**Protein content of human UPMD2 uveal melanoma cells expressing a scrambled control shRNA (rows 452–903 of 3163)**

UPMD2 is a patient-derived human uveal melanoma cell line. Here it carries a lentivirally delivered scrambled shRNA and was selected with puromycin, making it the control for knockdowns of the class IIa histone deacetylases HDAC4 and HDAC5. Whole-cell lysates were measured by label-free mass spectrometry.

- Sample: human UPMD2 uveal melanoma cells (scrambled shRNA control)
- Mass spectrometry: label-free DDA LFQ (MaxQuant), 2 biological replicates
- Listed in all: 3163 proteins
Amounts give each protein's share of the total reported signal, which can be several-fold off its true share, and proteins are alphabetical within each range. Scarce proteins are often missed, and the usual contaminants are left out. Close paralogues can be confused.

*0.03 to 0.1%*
Symbol,Name
ACTR2,Actin-related protein 2
ADAR,Double-stranded RNA-specific adenosine deaminase
AP3B1,AP-3 complex subunit beta-1
ATP6V0A1,V-type proton ATPase 116 kDa subunit a 1
BCAP31,B-cell receptor-associated protein 31
CALD1,Caldesmon 1
CPNE3,Copine-3
DARS2,"Aspartate--tRNA ligase, mitochondrial"
DDX21,Nucleolar RNA helicase 2
DDX46,Probable ATP-dependent RNA helicase DDX46
DNAJC13,DnaJ homolog subfamily C member 13
DNM1L,Dynamin-1-like protein
ECHS1,"Enoyl-CoA hydratase, mitochondrial"
EIF4G1,Eukaryotic translation initiation factor 4 gamma 1
ERP29,Endoplasmic reticulum resident protein 29
EZR,Ezrin
FABP5,Fatty acid-binding protein 5
FTH1,Ferritin heavy chain
GSS,Glutathione synthetase
HINT1,Adenosine 5'-monophosphoramidase HINT1
HLA-A,"HLA class I histocompatibility antigen, A alpha chain"
HNRNPAB,Heterogeneous nuclear ribonucleoprotein A/B
IPO7,Importin-7
LRRC47,Leucine-rich repeat-containing protein 47
MAP4,Microtubule-associated protein
MYO10,Unconventional myosin-X
NAA15,"N-alpha-acetyltransferase 15, NatA auxiliary subunit"
NSF,Vesicle-fusing ATPase
NUCKS1,Nuclear ubiquitous casein and cyclin-dependent kinase substrate 1
PDIA4,Protein disulfide-isomerase A4
PITRM1,"Presequence protease, mitochondrial"
PSMA3,Proteasome subunit alpha type-3
PSMC5,26S proteasome regulatory subunit 8
PSMD12,26S proteasome non-ATPase regulatory subunit 12
RAB38,Ras-related protein Rab-38
RAD50,DNA repair protein RAD50
RO60,RNA-binding protein RO60
RPL13A,Large ribosomal subunit protein uL13
RPL19,Large ribosomal subunit protein eL19
RPL30,Large ribosomal subunit protein eL30
RPL9,Large ribosomal subunit protein uL6
RPS12,Small ribosomal subunit protein eS12
RPS20,Small ribosomal subunit protein uS10
SERPINB6,Serpin B6
SLC25A6,ADP/ATP translocase 3
SMC1A,Structural maintenance of chromosomes protein 1A
SRSF3,Serine/arginine-rich splicing factor 3
TTLL12,Tubulin--tyrosine ligase-like protein 12

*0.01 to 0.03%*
Gene name,Protein
A0A1W2PNV4,Actin-related protein 2/3 complex subunit 1A
AARS2,"Alanine--tRNA ligase, mitochondrial"
ABCB6,ATP-binding cassette sub-family B member 6
ABCE1,ATP-binding cassette sub-family E member 1
ACADM,"Medium-chain specific acyl-CoA dehydrogenase, mitochondrial"
ACAT1,"Acetyl-CoA acetyltransferase, mitochondrial"
ACOT2,
ACOT7,Cytosolic acyl coenzyme A thioester hydrolase
ACTB,"Actin, cytoplasmic 1"
ACTR1A,Alpha-centractin
ACY1,Aminoacylase-1
ADH5,Alcohol dehydrogenase class-3
ADSL,Adenylosuccinate lyase
AGL,Glycogen debranching enzyme
AHCYL1,S-adenosylhomocysteine hydrolase-like protein 1
AIMP1,Aminoacyl tRNA synthase complex-interacting multifunctional protein 1
AIMP2,Aminoacyl tRNA synthase complex-interacting multifunctional protein 2
ALDH18A1,Delta-1-pyrroline-5-carboxylate synthase
ALDOC,Fructose-bisphosphate aldolase C
AMDHD2,N-acetylglucosamine-6-phosphate deacetylase
ANKFY1,Rabankyrin-5
ANXA11,Annexin A11
ANXA4,Annexin A4
ANXA7,Annexin A7
AP1G1,AP-1 complex subunit gamma-1
AP2A1,AP-2 complex subunit alpha-1
AP3D1,AP-3 complex subunit delta-1
APEH,Acylamino-acid-releasing enzyme
API5,Apoptosis inhibitor 5
APMAP,Adipocyte plasma membrane-associated protein
APOE,Apolipoprotein E
ARCN1,Coatomer subunit delta
ARFGEF1,Brefeldin A-inhibited guanine nucleotide-exchange protein 1
ARHGAP1,Rho GTPase-activating protein 1
ARHGDIA,Rho GDP-dissociation inhibitor 1
ARPC2,Actin-related protein 2/3 complex subunit 2
ARPC4,Actin-related protein 2/3 complex subunit 4
ATP13A1,Endoplasmic reticulum transmembrane helix translocase
ATP1B3,Sodium/potassium-transporting ATPase subunit beta-3
ATP6V1C1,V-type proton ATPase subunit C 1
BLMH,Bleomycin hydrolase
BLVRB,Flavin reductase (NADPH)
BPNT1,"3'(2'),5'-bisphosphate nucleotidase 1"
BSG,Basigin
C1QBP,"Complement component 1 Q subcomponent-binding protein, mitochondrial"
CALU,Calumenin
CAP2,Adenylyl cyclase-associated protein 2
CAPZA1,F-actin-capping protein subunit alpha-1
CAPZB,F-actin-capping protein subunit beta
CARS1,"Cysteine--tRNA ligase, cytoplasmic"
CD63,CD63 antigen
CDC37,Hsp90 co-chaperone Cdc37
CDC42,Cell division control protein 42 homolog
CDK2,Cyclin-dependent kinase 2
CKAP5,Cytoskeleton-associated protein 5
CLIP1,CAP-Gly domain-containing linker protein 1
CLUH,Clustered mitochondria protein homolog
CNOT1,CCR4-NOT transcription complex subunit 1
COMT,Catechol O-methyltransferase
CORO1B,Coronin-1B
CORO7,Coronin-7
COX4I1,"Cytochrome c oxidase subunit 4 isoform 1, mitochondrial"
CPS1,"Carbamoyl-phosphate synthase [ammonia], mitochondrial"
CPVL,Probable serine carboxypeptidase CPVL
CRYZ,Quinone oxidoreductase
CSDE1,Cold shock domain-containing protein E1
CSNK2A1/CSNK2A3,Casein kinase II subunit alpha
CSTB,Cystatin-B
CTNNB1,Catenin beta-1
CTNND1,Catenin delta-1
CTSB,Cathepsin B
CYB5R1,NADH-cytochrome b5 reductase 1
CYRIB,CYFIP-related Rac1 interactor B
DCTN2,Dynactin subunit 2
DDX5,Probable ATP-dependent RNA helicase DDX5
DDX6,Probable ATP-dependent RNA helicase DDX6
DHRS7,Dehydrogenase/reductase SDR family member 7
DIAPH1,Protein diaphanous homolog 1
DIP2B,Disco-interacting protein 2 homolog B
DIS3,Exosome complex exonuclease RRP44
DKC1,H/ACA ribonucleoprotein complex subunit DKC1
DLST,"Dihydrolipoyllysine-residue succinyltransferase component of 2-oxoglutarate dehydrogenase complex, mitochondrial"
DNAJA1,DnaJ homolog subfamily A member 1
DOCK7,Dedicator of cytokinesis protein 7
DPP3,Dipeptidyl peptidase 3
DYNC1I2,Cytoplasmic dynein 1 intermediate chain 2
ECH1,"Delta(3,5)-Delta(2,4)-dienoyl-CoA isomerase, mitochondrial"
ECI1,"Enoyl-CoA delta isomerase 1, mitochondrial"
EEF1B2,Elongation factor 1-beta
EFHD1,EF-hand domain-containing protein D1
EHD4,EH domain-containing protein 4
EIF2S1,Eukaryotic translation initiation factor 2 subunit 1
EIF2S2,Eukaryotic translation initiation factor 2 subunit 2
EIF3E,Eukaryotic translation initiation factor 3 subunit E
EIF3F,Eukaryotic translation initiation factor 3 subunit F
EIF3G,Eukaryotic translation initiation factor 3 subunit G
EIF3H,Eukaryotic translation initiation factor 3 subunit H
EIF3I,Eukaryotic translation initiation factor 3 subunit I
EIF4A3,Eukaryotic initiation factor 4A-III
EIF4B,Eukaryotic translation initiation factor 4B
EIF5,Eukaryotic translation initiation factor 5
EIF6,Eukaryotic translation initiation factor 6
ELAVL1,ELAV-like protein 1
EMC1,ER membrane protein complex subunit 1
ERP44,Endoplasmic reticulum resident protein 44
ESD,S-formylglutathione hydrolase
ESYT1,Extended synaptotagmin-1
ETF1,Eukaryotic peptide chain release factor subunit 1
ETFA,"Electron transfer flavoprotein subunit alpha, mitochondrial"
ETFB,Electron transfer flavoprotein subunit beta
FABP3,"Fatty acid-binding protein, heart"
FAF2,FAS-associated factor 2
FAM120A,Constitutive coactivator of PPAR-gamma-like protein 1
FARSA,Phenylalanine--tRNA ligase alpha subunit
FBL,rRNA 2'-O-methyltransferase fibrillarin
FDXR,"NADPH:adrenodoxin oxidoreductase, mitochondrial"
FKBP10,Peptidyl-prolyl cis-trans isomerase FKBP10
FKBP3,Peptidyl-prolyl cis-trans isomerase FKBP3
FUBP3,Far upstream element-binding protein 3
GBE1,"1,4-alpha-glucan-branching enzyme"
GEMIN5,Gem-associated protein 5
GFUS,GDP-L-fucose synthase
GLG1,Golgi apparatus protein 1
GLOD4,
GLRX3,Glutaredoxin-3
GLS,"Glutaminase kidney isoform, mitochondrial"
GMPS,GMP synthase [glutamine-hydrolyzing]
GNAI1,Guanine nucleotide-binding protein G(i) subunit alpha-1
GNB2,Guanine nucleotide-binding protein G(I)/G(S)/G(T) subunit beta-2
GNL1,Guanine nucleotide-binding protein-like 1
GNPDA1,Glucosamine-6-phosphate deaminase 1
GNS,N-acetylglucosamine-6-sulfatase
GPR143,G-protein coupled receptor 143
GRHPR,Glyoxylate reductase/hydroxypyruvate reductase
GSDME,Gasdermin-E
GTF2I,General transcription factor II-I
H2AC6/H2AC25/H2AC4,Histone H2A type 1-C
H3-7,Histone H3-7
HACD3,Very-long-chain (3R)-3-hydroxyacyl-CoA dehydratase 3
HADH,"Hydroxyacyl-coenzyme A dehydrogenase, mitochondrial"
HEXA,Beta-hexosaminidase subunit alpha
HEXB,Beta-hexosaminidase subunit beta
HNRNPDL,Heterogeneous nuclear ribonucleoprotein D-like
HNRNPF,Heterogeneous nuclear ribonucleoprotein F
HNRNPR,Heterogeneous nuclear ribonucleoprotein R
HNRNPUL2,Heterogeneous nuclear ribonucleoprotein U-like protein 2
HSD17B10,3-hydroxyacyl-CoA dehydrogenase type-2
HSD17B4,Peroxisomal multifunctional enzyme type 2
HTT,Huntingtin
IDE,Insulin-degrading enzyme
IDH3A,"Isocitrate dehydrogenase [NAD] subunit alpha, mitochondrial"
IFI16,Gamma-interferon-inducible protein 16
IGF2BP3,Insulin-like growth factor 2 mRNA-binding protein 3
ILVBL,2-hydroxyacyl-CoA lyase 2
IMPA1,Inositol monophosphatase 1
INF2,Inverted formin-2
IQGAP2,Ras GTPase-activating-like protein IQGAP2
ITPKB,Inositol-trisphosphate 3-kinase B
KATNAL2,Katanin p60 ATPase-containing subunit A-like 2
KLC1,Kinesin light chain 1
LACTB2,Endoribonuclease LACTB2
LAMP1,Lysosome-associated membrane glycoprotein 1
LARP1,La-related protein 1
LETM1,Mitochondrial proton/calcium exchanger protein
LGALS3BP,Galectin-3-binding protein
LMNB2,Lamin-B2
LRRFIP1,Leucine-rich repeat flightless-interacting protein 1
LTA4H,Leukotriene A-4 hydrolase
LUC7L2,Putative RNA-binding protein Luc7-like 2
LYST,Lysosomal-trafficking regulator
MACF1,Microtubule actin crosslinking factor 1
MAP2K2,Dual specificity mitogen-activated protein kinase kinase 2
MAPK1,Mitogen-activated protein kinase 1
MAPRE1,Microtubule-associated protein RP/EB family member 1
MAT2A,S-adenosylmethionine synthase isoform type-2
MCCC2,"Methylcrotonoyl-CoA carboxylase beta chain, mitochondrial"
MCM3,DNA replication licensing factor MCM3
MCM4,DNA replication licensing factor MCM4
MCM7,DNA replication licensing factor MCM7
ME1,NADP-dependent malic enzyme
ME2,"NAD-dependent malic enzyme, mitochondrial"
METAP2,Methionine aminopeptidase 2
MT-CO2,Cytochrome c oxidase subunit 2
MTA2,Metastasis-associated protein MTA2
MTDH,Protein LYRIC
MTOR,Serine/threonine-protein kinase mTOR
MTR,Methionine synthase
MYL12A/MYL12B,Myosin regulatory light chain 12A
MYL6,Myosin light polypeptide 6
MYO1D,Unconventional myosin-Id
NACA,Nascent polypeptide-associated complex subunit alpha
NAMPT,Nicotinamide phosphoribosyltransferase
NANS,N-acetylneuraminate-9-phosphate synthase
NAP1L1,Nucleosome assembly protein 1-like 1
NAP1L4,Nucleosome assembly protein 1-like 4
NAPRT,Nicotinate phosphoribosyltransferase
NARS2,Asparaginyl-tRNA synthetase
NCKAP1,Nck-associated protein 1
NCSTN,Nicastrin
NDUFS3,"NADH dehydrogenase [ubiquinone] iron-sulfur protein 3, mitochondrial"
NDUFV1,"NADH dehydrogenase [ubiquinone] flavoprotein 1, mitochondrial"
NMT1,Glycylpeptide N-tetradecanoyltransferase 1
NOP2,28S rRNA (cytosine(4447)-C(5))-methyltransferase
NOP58,Nucleolar protein 58
NPLOC4,Nuclear protein localization protein 4 homolog
NSUN2,RNA cytosine C(5)-methyltransferase NSUN2
NT5DC3,5'-nucleotidase domain-containing protein 3
NUCB1,Nucleobindin-1
NUP155,Nuclear pore complex protein Nup155
NUP205,Nuclear pore complex protein Nup205
NUP210,Nuclear pore membrane glycoprotein 210
NUP93,Nuclear pore complex protein Nup93
OGT,UDP-N-acetylglucosamine--peptide N-acetylglucosaminyltransferase 110 kDa subunit
OPLAH,5-oxoprolinase
OSBPL8,Oxysterol-binding protein-related protein 8
OTUB1,Ubiquitin thioesterase OTUB1
OXCT1,"Succinyl-CoA:3-ketoacid coenzyme A transferase 1, mitochondrial"
PABPC4,Polyadenylate-binding protein 4
PACSIN2,Protein kinase C and casein kinase substrate in neurons protein 2
PAFAH1B1,Platelet-activating factor acetylhydrolase IB subunit beta
PAK2,Serine/threonine-protein kinase PAK 2
PCBP2,Poly(rC)-binding protein 2
PDCD4,Programmed cell death protein 4
PDCD6IP,Programmed cell death 6-interacting protein
PDHA1,"Pyruvate dehydrogenase E1 component subunit alpha, somatic form, mitochondrial"
PDS5A,Sister chromatid cohesion protein PDS5 homolog A
PDS5B,Sister chromatid cohesion protein PDS5 homolog B
PGLS,6-phosphogluconolactonase
PGM1,Phosphoglucomutase-1
PI4KA,Phosphatidylinositol 4-kinase alpha
PIR,Pirin
PLCG1,"1-phosphatidylinositol 4,5-bisphosphate phosphodiesterase gamma-1"
PLOD3,Multifunctional procollagen lysine hydroxylase and glycosyltransferase LH3
PMPCA,Mitochondrial-processing peptidase subunit alpha
PMPCB,Mitochondrial-processing peptidase subunit beta
PNP,Purine nucleoside phosphorylase
PNPT1,"Polyribonucleotide nucleotidyltransferase 1, mitochondrial"
POLR2B,DNA-directed RNA polymerase II subunit RPB2
POP1,Ribonucleases P/MRP protein subunit POP1
PPP2CA,Serine/threonine-protein phosphatase 2A catalytic subunit alpha isoform
PPP2R2A,Serine/threonine-protein phosphatase 2A 55 kDa regulatory subunit B alpha isoform
PPP5C,Serine/threonine-protein phosphatase 5
PRCP,Lysosomal Pro-X carboxypeptidase
PRDX3,"Thioredoxin-dependent peroxide reductase, mitochondrial"
PRDX4,Peroxiredoxin-4
PRDX5,"Peroxiredoxin-5, mitochondrial"
PRKAR1A,cAMP-dependent protein kinase type I-alpha regulatory subunit
PRMT1,Protein arginine N-methyltransferase 1
PRMT5,Protein arginine N-methyltransferase 5
PRPF40A,Pre-mRNA-processing factor 40 homolog A
PSMA2,Proteasome subunit alpha type-2
PSMA4,Proteasome subunit alpha type-4
PSMA5,Proteasome subunit alpha type-5
PSMB1,Proteasome subunit beta type-1
PSMB2,Proteasome subunit beta type-2
PSMB3,Proteasome subunit beta type-3
PSMB4,Proteasome subunit beta type-4
PSMB5,Proteasome subunit beta type-5
PSMB6,Proteasome subunit beta type-6
PSMC1,26S proteasome regulatory subunit 4
PSMC2,26S proteasome regulatory subunit 7
PSMD13,26S proteasome non-ATPase regulatory subunit 13
PSMD4,26S proteasome non-ATPase regulatory subunit 4
PSMD6,26S proteasome non-ATPase regulatory subunit 6
PSPC1,Paraspeckle component 1
PTGES3,Prostaglandin E synthase 3
PUF60,Poly(U)-binding-splicing factor PUF60
PURA,Transcriptional activator protein Pur-alpha
PYCR1,"Pyrroline-5-carboxylate reductase 1, mitochondrial"
QDPR,Dihydropteridine reductase
QPRT,Nicotinate-nucleotide pyrophosphorylase [carboxylating]
RAB11B/RAB11A,Ras-related protein Rab-11B
RAB14,Ras-related protein Rab-14
RAB1A,Ras-related protein Rab-1A
RAB1B,Ras-related protein Rab-1B
RAB5C,Ras-related protein Rab-5C
RAD23B,UV excision repair protein RAD23 homolog B
RANBP1,Ran-specific GTPase-activating protein
RANGAP1,Ran GTPase-activating protein 1
RAP1B/RAP1BL,Ras-related protein Rap-1b
RBBP4,Histone-binding protein RBBP4
RBM25,RNA-binding protein 25
RBM39,RNA-binding protein 39
RCN1,Reticulocalbin-1
RDX,Radixin
RENBP,N-acylglucosamine 2-epimerase
RHOA,Transforming protein RhoA
RNF213,E3 ubiquitin-protein ligase RNF213
ROCK1,Rho-associated protein kinase 1
RPL10,Large ribosomal subunit protein uL16
RPL17,Large ribosomal subunit protein uL22
RPL18A,Large ribosomal subunit protein eL20
RPL21,Large ribosomal subunit protein eL21
RPL22,Large ribosomal subunit protein eL22
RPL24,Large ribosomal subunit protein eL24
RPL26,Large ribosomal subunit protein uL24
RPL27,Large ribosomal subunit protein eL27
RPL27A,Large ribosomal subunit protein uL15
RPL28,Large ribosomal subunit protein eL28
RPL34,Large ribosomal subunit protein eL34
RPL38,Large ribosomal subunit protein eL38
RPLP2,Large ribosomal subunit protein P2
RPS11,Small ribosomal subunit protein uS17
RPS13,Small ribosomal subunit protein uS15
RPS14,Small ribosomal subunit protein uS11
RPS15,Small ribosomal subunit protein uS19
RPS15A,Small ribosomal subunit protein uS8
RPS16,Small ribosomal subunit protein uS9
RPS19,Small ribosomal subunit protein eS19
RPS7,Small ribosomal subunit protein eS7
RSL1D1,Ribosomal L1 domain-containing protein 1
RUFY1,RUN and FYVE domain-containing protein 1
S100A11,Protein S100-A11
SACM1L,Phosphatidylinositol-3-phosphatase SAC1
SAE1,SUMO-activating enzyme subunit 1
SAMM50,Sorting and assembly machinery component 50 homolog
SARS2,"Serine--tRNA ligase, mitochondrial"
SART3,"Spliceosome associated factor 3, U4/U6 recycling protein"
SCARB2,Lysosome membrane protein 2
SCRIB,Protein scribble homolog
SCRN1,Secernin-1
SDCBP,Syntenin-1
SEC23A,Protein transport protein Sec23A
SEC31A,Protein transport protein Sec31A
SELENBP1,Methanethiol oxidase
SERBP1,SERPINE1 mRNA-binding protein 1
SERPINB1,Leukocyte elastase inhibitor
SF1,Splicing factor 1
SF3A1,Splicing factor 3A subunit 1
SF3A3,Splicing factor 3A subunit 3
SF3B2,Splicing factor 3B subunit 2
SFXN3,Sideroflexin-3
SKIC3,Superkiller complex protein 3
SLC16A1,Monocarboxylate transporter 1
SLC25A11,Mitochondrial 2-oxoglutarate/malate carrier protein
SMARCA5,SWI/SNF-related matrix-associated actin-dependent regulator of chromatin subfamily A member 5
SMARCC1,SWI/SNF complex subunit SMARCC1
SMC3,Structural maintenance of chromosomes protein 3
SNX2,Sorting nexin-2
SNX6,Sorting nexin-6
SORT1,Sortilin
SPAG9,C-Jun-amino-terminal kinase-interacting protein 4
SQSTM1,Sequestosome-1
SRP14,Signal recognition particle 14 kDa protein
SRP68,Signal recognition particle subunit SRP68
SRP72,Signal recognition particle subunit SRP72
SRSF1,Serine/arginine-rich splicing factor 1
SRSF2,Serine/arginine-rich splicing factor 2
SRSF7,Serine/arginine-rich splicing factor 7
STAT1,Signal transducer and activator of transcription 1-alpha/beta
STK10,Serine/threonine-protein kinase 10
STMN1,Stathmin
STOML2,"Stomatin-like protein 2, mitochondrial"
STRAP,Serine-threonine kinase receptor-associated protein
STT3B,Dolichyl-diphosphooligosaccharide--protein glycosyltransferase subunit STT3B
STX7,Syntaxin-7
SUCLA2,"Succinate--CoA ligase [ADP-forming] subunit beta, mitochondrial"
SUCLG1,"Succinate--CoA ligase [ADP/GDP-forming] subunit alpha, mitochondrial"
SUCLG2,"Succinate--CoA ligase [GDP-forming] subunit beta, mitochondrial"
SUMO2,Small ubiquitin-related modifier 2
SWAP70,Switch-associated protein 70
TAGLN2,Transgelin-2
TARDBP,TAR DNA-binding protein 43
TBCA,Tubulin-specific chaperone A
TBCE,Tubulin-specific chaperone E
TCERG1,Transcription elongation regulator 1
THOP1,Thimet oligopeptidase
THRAP3,Thyroid hormone receptor-associated protein 3
TIMM50,Mitochondrial import inner membrane translocase subunit TIM50
TMED10,Transmembrane emp24 domain-containing protein 10
TMEM43,Transmembrane protein 43
TMPO,"Lamina-associated polypeptide 2, isoform alpha"
TOMM40,Mitochondrial import receptor subunit TOM40 homolog
TOP1,DNA topoisomerase 1
TOR1AIP1,Torsin-1A-interacting protein 1
TPP1,Tripeptidyl-peptidase 1
TPT1,Translationally-controlled tumor protein
TRIM25,E3 ubiquitin/ISG15 ligase TRIM25
TSN,Translin
TUBA1C,Tubulin alpha-1C chain
TUBB2A,Tubulin beta-2A chain
TXN,Thioredoxin
TXNL1,Thioredoxin-like protein 1
TXNRD2,"Thioredoxin reductase 2, mitochondrial"
U2AF1,Splicing factor U2AF 35 kDa subunit
U2AF2,Splicing factor U2AF 65 kDa subunit
UAP1L1,UDP-N-acetylhexosamine pyrophosphorylase-like protein 1
UBA6,Ubiquitin-like modifier-activating enzyme 6
UBE2N,Ubiquitin-conjugating enzyme E2 N
UBE4B,Ubiquitin conjugation factor E4 B
UBTF,Nucleolar transcription factor 1
UGP2,UTP--glucose-1-phosphate uridylyltransferase
UNC45A,Protein unc-45 homolog A
USP7,Ubiquitin carboxyl-terminal hydrolase 7
USP9X,Ubiquitin carboxyl-terminal hydrolase 9X
VCPIP1,Deubiquitinating protein VCPIP1
VPS13C,Intermembrane lipid transfer protein VPS13C
VWA8,von Willebrand factor A domain-containing protein 8
WDR81,WD repeat-containing protein 81
XPNPEP1,Xaa-Pro aminopeptidase 1
XPO5,Exportin-5
XPO7,Exportin-7
XPOT,Exportin-T
YWHAH,14-3-3 protein eta